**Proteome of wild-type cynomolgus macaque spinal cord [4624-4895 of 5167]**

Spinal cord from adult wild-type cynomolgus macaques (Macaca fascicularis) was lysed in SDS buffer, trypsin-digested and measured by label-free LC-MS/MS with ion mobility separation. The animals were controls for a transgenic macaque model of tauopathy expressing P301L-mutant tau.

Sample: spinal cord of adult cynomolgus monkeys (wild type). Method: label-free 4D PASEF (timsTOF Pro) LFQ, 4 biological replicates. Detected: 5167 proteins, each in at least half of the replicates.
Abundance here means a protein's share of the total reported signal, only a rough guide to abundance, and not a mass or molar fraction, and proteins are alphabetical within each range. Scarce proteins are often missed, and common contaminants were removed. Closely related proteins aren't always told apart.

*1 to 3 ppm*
Gene,Protein name
A0A2K5VX69,Protein tyrosine phosphatase receptor type N2
A0A2K5X083,HECT-type E3 ubiquitin transferase
ABCA1,ATP binding cassette subfamily A member 1
ACE,Angiotensin-converting enzyme
ADCYAP1R1,ADCYAP receptor type I
AOX1,Aldehyde oxidase 1
C11orf54,Chromosome 11 open reading frame 54
C5,Complement C5
C7,Complement C7
CDH20,Cadherin 20
CPEB2,Cytoplasmic polyadenylation element binding protein 2
CYP20A1,Cytochrome P450 family 20 subfamily A member 1
DENND5B,DENN domain containing 5B
DGAT1,O-acyltransferase
DNAJC10,DnaJ homolog subfamily C member 10
DUT,Deoxyuridine 5-triphosphate nucleotidohydrolase
EGM_00635,ELAV-like protein
EGM_01212,SRCR domain-containing protein
EGM_01622,t-SNARE coiled-coil homology domain-containing protein
EGM_02534,Aspartyl/asparaginy/proline hydroxylase domain-containing protein
EGM_04468,Histone deacetylase
EGM_06791,Large ribosomal subunit protein mL50
EGM_08032,Cell division cycle protein 27 homolog
EGM_10512,Neural recognition molecule NB-3
EGM_12202,Chloride intracellular channel protein
EGM_13085,Retinoic acid receptor responder protein 2
EGM_14424,Alpha-albumin
EGM_16254,Large ribosomal subunit protein mL46
EGM_16893,GON7 subunit of KEOPS complex
EGM_17414,Junctophilin-1
EGM_17462,Receptor-interacting serine/threonine-protein kinase 2
EGM_18499,Mitochondrial ribosome-associated GTPase 1
EGM_19375,"Trimethyllysine dioxygenase, mitochondrial"
ELAC2,Zinc phosphodiesterase ELAC protein 2
ELFN2,Extracellular leucine rich repeat and fibronectin type III domain containing 2
ERGIC2,Endoplasmic reticulum-Golgi intermediate compartment protein 2
EXOG,Exo/endonuclease G
FBXO44,F-box protein 44
FMR1,Fragile X messenger ribonucleoprotein 1
G7P0G3,"Macaca fascicularis brain cDNA clone: QorA-10713, similar to human chromosome 7 open reading frame 16 (C7orf16), mRNA, RefSeq: NM_006658.2"
G7PBB8,Cleavage and polyadenylation specificity factor subunit 2
GIMAP1,"GTPase, IMAP family member 1"
GK2,Glycerol kinase 2
GOLGA2,Golgin A2
GRK3,G protein-coupled receptor kinase
HARS2,histidine--tRNA ligase
HDGFL2,HDGF like 2
INPP4B,"Type II inositol 3,4-bisphosphate 4-phosphatase"
IPO11,Importin 11
IVNS1ABP,Influenza virus NS1A binding protein
KDM1A,Lysine-specific histone demethylase
KYNU,Kynureninase
LAMA3,Laminin subunit alpha 3
LEMD3,LEM domain containing 3
LINGO1,Leucine-rich repeat and immunoglobulin-like domain-containing nogo receptor-interacting protein 1
LUC7L,LUC7 like
MFSD6,Major facilitator superfamily domain containing 6
MON1B,Vacuolar fusion protein MON1 homolog B
MPO,Myeloperoxidase
MRM3,Mitochondrial rRNA methyltransferase 3
MUL1,Mitochondrial ubiquitin ligase activator of NFKB 1
NUP50,Nucleoporin 50
P4HTM,"Prolyl 4-hydroxylase, transmembrane"
PAAF1,Proteasomal ATPase associated factor 1
PAPLN,"Papilin, proteoglycan like sulfated glycoprotein"
PHLDB1,Pleckstrin homology like domain family B member 1
PHYKPL,5-phosphohydroxy-L-lysine phospho-lyase
PLEKHA2,Pleckstrin homology domain containing A2
PNMA2,Paraneoplastic antigen Ma2 homolog
PORCN,Porcupine O-acyltransferase
RASAL1,RAS protein activator like 1
SDK2,Sidekick cell adhesion molecule 2
SS18L1,SS18L1 subunit of BAF chromatin remodeling complex
STAR,U6 snRNA-associated Sm-like protein LSm1
TAPT1,Transmembrane anterior posterior transformation 1
TPRKB,TP53RK binding protein
TRAPPC14,Trafficking protein particle complex subunit 14
UGDH,UDP-glucose 6-dehydrogenase
UPF2,UPF2 regulator of nonsense mediated mRNA decay
WDR6,WD repeat domain 6
ZNF512,Zinc finger protein 512

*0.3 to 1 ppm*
Symbol,Name
A0A2K5TZQ8,Tudor domain-containing protein
A0A2K5W2Y5,Rootletin
A0A2K5WDI9,Mitotic-spindle organizing protein 2B
A0A2K5WKJ1,adenylate cyclase
A0A7N9CQ24,Transmembrane protein 121B
A0A7N9D3Q7,Calponin-homology (CH) domain-containing protein
A0A7N9IBX1,Alpha-amylase
A0A7N9IDG4,"ATP synthase subunit e, mitochondrial"
A0A7N9IG01,"Testis cDNA clone: QtsA-15932, similar to human abhydrolase domain containing 3 (ABHD3)"
A0A8J8Y3V8,Ribosomal protein S24/S35 mitochondrial conserved domain-containing protein
A0A8J8YRH3,F-actin monooxygenase
ACHE,Carboxylic ester hydrolase
ADCK1,AarF domain containing kinase 1
ADGRB3,Adhesion G protein-coupled receptor B3
ADNP,Activity dependent neuroprotector homeobox
ALDH1A3,Aldehyde dehydrogenase 1 family member A3
ALG5,dolichyl-phosphate beta-glucosyltransferase
ANAPC4,Anaphase-promoting complex subunit 4
APOA4,Apolipoprotein A-IV
AQP4,Aquaporin 4
ARAP2,"ArfGAP with RhoGAP domain, ankyrin repeat and PH domain 2"
ARHGEF10,Rho guanine nucleotide exchange factor 10
ASIC1,Acid sensing ion channel subunit 1
BABAM2,BRISC and BRCA1-A complex member 2
BACE1,Beta-secretase 1
BRWD1,Proteasome assembly chaperone 1
CAMP,Cathelicidin antimicrobial peptide
CAPRIN2,Caprin family member 2
CBARP,CACN subunit beta associated regulatory protein
CFAP410,Cilia and flagella associated protein 410
CLNS1A,Methylosome subunit pICln
CNR1,Cannabinoid receptor 1
COX7A1,Cytochrome c oxidase subunit 7A1
CTNNBL1,Catenin beta like 1
CYP46A1,Cytochrome P450 family 46 subfamily A member 1
CYP4F22,Cytochrome P450 family 4 subfamily F member 22
DCX,Doublecortin
DDX23,RNA helicase
DENND5A,DENN domain containing 5A
DGKG,Diacylglycerol kinase
EEF1AKMT1,EEF1A lysine methyltransferase 1
EGM_00138,Phosphoinositide phospholipase C
EGM_00599,VOC domain-containing protein
EGM_01264,Calsequestrin
EGM_01442,Sushi domain-containing protein
EGM_02274,ProSAP-interacting protein 1
EGM_02321,non-specific serine/threonine protein kinase
EGM_03622,Virus-encoded semaphorin protein receptor
EGM_03767,Acyl-CoA dehydrogenase family member 10
EGM_04131,Zinc finger CCCH domain-containing protein 15
EGM_04140,Collagen alpha-1(III) chain
EGM_04176,Uncharacterized protein
EGM_04450,UBC core domain-containing protein
EGM_05539,Transmembrane protein 132A
EGM_05565,Large ribosomal subunit protein uL16m
EGM_05909,Large ribosomal subunit protein bL17m
EGM_06005,FCH and double SH3 domains protein 2
EGM_06442,Thymocyte nuclear protein 1
EGM_06751,Brain protein CG-6
EGM_07231,WD repeat-containing protein 81
EGM_07256,Sedoheptulokinase
EGM_07512,"A-kinase anchor protein 10, mitochondrial"
EGM_07804,Carbonic anhydrase
EGM_08752,Tetratricopeptide repeat protein 39C
EGM_08795,Protein arginine N-methyltransferase 2
EGM_09010,non-specific serine/threonine protein kinase
EGM_09234,Shiftless antiviral inhibitor of ribosomal frameshifting protein
EGM_09433,Transmembrane protein 221
EGM_09950,PH domain-containing protein
EGM_11606,Calcium-transporting ATPase
EGM_11643,"Myosin light chain, phosphorylatable, fast skeletal muscle"
EGM_11832,F-box and leucine-rich repeat protein 8
EGM_12064,N-acetylgalactosamine-6-sulfatase
EGM_13487,RING-type E3 ubiquitin transferase
EGM_13534,mitogen-activated protein kinase
EGM_14481,Insulin-like growth factor-binding protein 7
EGM_15391,Protein transport protein Sec24A
EGM_15886,Phospholipase A2
EGM_16095,La ribonucleoprotein domain family member 6
EGM_16158,alpha-mannosidase
EGM_16163,FIST C-domain domain-containing protein
EGM_16571,Pinin
EGM_17468,"Phosphatidylinositol-4,5-bisphosphate 4-phosphatase"
EGM_17819,FERM domain-containing protein 4A
EGM_18485,Protein very KIND
EGM_18716,RNA-binding motif protein 10
EGM_19152,Glutamate receptor
EGM_19337,N-acylglucosamine 2-epimerase
EGM_19826,GOLD domain-containing protein
EGM_21196,Alpha-mannosidase
EGM_21204,Uncharacterized protein
ELP6,Elongator complex protein 6
EPHB3,receptor protein-tyrosine kinase
F2,Prothrombin
F9,Coagulation factor IX
FABP4,Fatty acid binding protein 4
FAM110B,Family with sequence similarity 110 member B
G7PVD1,Prokaryotic-type class I peptide chain release factors domain-containing protein
GABRB3,Gamma-aminobutyric acid type A receptor subunit beta3
GABRG2,Gamma-aminobutyric acid receptor subunit gamma-2
GATC,"Glutamyl-tRNA(Gln) amidotransferase subunit C, mitochondrial"
GBP7,Guanylate binding protein 7
GCC2,GRIP and coiled-coil domain containing 2
GCHFR,GTP cyclohydrolase 1 feedback regulatory protein
GDPGP1,GDP-D-glucose phosphorylase 1
GEMIN5,Gem nuclear organelle associated protein 5
GFRA1,GDNF family receptor alpha-1
GOLM2,Golgi membrane protein 2
GOSR2,Golgi SNAP receptor complex member 2
GRK6,G protein-coupled receptor kinase
GRSF1,G-rich RNA sequence binding factor 1
GTF2B,Transcription initiation factor IIB
GTF2F2,General transcription factor IIF subunit 2
I7GDN5,"Macaca fascicularis brain cDNA clone: QflA-23190, similar to human transferrin (TF), mRNA, RefSeq: NM_001063.2"
IGFBP6,Insulin-like growth factor-binding protein 6
IGHMBP2,Immunoglobulin mu DNA binding protein 2
IK,IK cytokine
KCNIP4,Kv channel-interacting protein 4
KCNMA1,Calcium-activated potassium channel subunit alpha-1
KSR1,non-specific serine/threonine protein kinase
LAMA1,Laminin subunit alpha 1
LGMN,Legumain
LRRC7,Leucine rich repeat containing 7
LRRC75A,Leucine rich repeat containing 75A
LRRC8B,Leucine rich repeat containing 8 VRAC subunit B
LYSMD1,LysM and putative peptidoglycan-binding domain-containing protein 1
MBNL2,Muscleblind like splicing regulator 2
MICAL1,F-actin monooxygenase
MORF4L1,MRG domain-containing protein
MRPS11,Small ribosomal subunit protein uS11m
MRPS21,Mitochondrial ribosomal protein S21
MSRB3,Peptide-methionine (R)-S-oxide reductase
MTO1,"5-taurinomethyluridine-[tRNA] synthase subunit MTO1, mitochondrial"
MYL5,Myosin light chain 5
MYO1F,Myosin IF
MYO9B,Myosin IXB
MYOC,Myocilin
MYOF,Myoferlin
NAA25,"N-alpha-acetyltransferase 25, NatB auxiliary subunit"
NCF2,Neutrophil cytosolic factor 2
NELL2,Neural EGFL like 2
NIBAN2,Niban apoptosis regulator 2
NUP153,Nucleoporin 153
NUP210,Nucleoporin 210
NUP37,Nucleoporin 37
OAS3,2-5 oligoadenylate synthase
PAOX,Polyamine oxidase
PAPSS2,3-phosphoadenosine 5-phosphosulfate synthase 2
PDE1A,Phosphodiesterase
PLAT,"Plasminogen activator, tissue type"
PLSCR2,Phospholipid scramblase
POLR2I,DNA-directed RNA polymerase subunit
PRKG2,cGMP-dependent protein kinase
PRPF31,U4/U6 small nuclear ribonucleoprotein Prp31
PRPF4B,Serine/threonine-protein kinase PRP4 homolog
PRRT3,Proline rich transmembrane protein 3
PTGR1,Prostaglandin reductase 1
PTGS1,Prostaglandin-endoperoxide synthase 1
PUM2,Pumilio RNA binding family member 2
PXN,Paxillin
Q4R4M0,Cytochrome b-c1 complex subunit 7
Q4R824,MICOS complex subunit MIC60
R3HDM2,R3H domain containing 2
RBFOX3,RNA binding fox-1 homolog 3
RBM8A,RNA-binding protein 8A
RNF40,E3 ubiquitin-protein ligase BRE1B
RNMT,mRNA cap guanine-N(7) methyltransferase
ROBO2,Roundabout guidance receptor 2
SAT2,Spermidine/spermine N1-acetyltransferase family member 2
SERAC1,Protein SERAC1
SGCD,Sarcoglycan delta
SHC3,SHC adaptor protein 3
SLC12A6,Solute carrier family 12 member 6
SLC25A32,Solute carrier family 25 member 32
SLC6A3,Sodium-dependent dopamine transporter
SMCR8,SMCR8-C9orf72 complex subunit
SNX32,Sorting nexin
SSC5D,Scavenger receptor cysteine rich family member with 5 domains
STAT2,Signal transducer and activator of transcription
STT3A,dolichyl-diphosphooligosaccharide--protein glycotransferase
SYT17,Synaptotagmin-17
TCEAL1,"Macaca fascicularis brain cDNA clone: QtrA-15923, similar to human transcription elongation factor A (SII)-like 1 (TCEAL1), mRNA, RefSeq: NM_004780.1"
TCEAL4,Transcription elongation factor A like 4
TIMMDC1,Translocase of inner mitochondrial membrane domain containing 1
TMEM11,Transmembrane protein 11
TMOD3,Tropomodulin 3
TOM1L1,Target of myb1 like 1 membrane trafficking protein
TSPYL5,TSPY like 5
TUBB4B,Tubulin beta chain
TYMP,Thymidine phosphorylase
UBE2G2,Ubiquitin conjugating enzyme E2 G2